# Ovis aries PDHB – Uncharacterized protein

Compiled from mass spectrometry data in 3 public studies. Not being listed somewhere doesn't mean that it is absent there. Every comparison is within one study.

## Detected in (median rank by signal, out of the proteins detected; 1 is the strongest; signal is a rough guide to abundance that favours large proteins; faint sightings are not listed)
- sperm — no. 120 of 580 (1 study)
- liver — no. 990 of 3400 (1 study)
- lymphatic muscle cells — no. 480 of 770 (1 study)